**Sus scrofa PLXNA1 – Plexin A1**

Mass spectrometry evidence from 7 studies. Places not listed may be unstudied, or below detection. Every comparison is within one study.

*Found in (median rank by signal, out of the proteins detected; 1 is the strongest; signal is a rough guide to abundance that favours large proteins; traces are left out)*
anterior pituitary cells; #560 of 6400 (1 study)
ileal contents; #170 of 270 (1 study)
cerebral cortex; #910 of 4600 (1 study)
caudate nucleus; #1100 of 5100 (1 study)
granulosa cells; #2000 of 3700 (2 studies, 1500 to 2500)
endometrium; #3400 of 5100 (1 study)
pancreatic ductal organoids; #4400 of 8300 (1 study)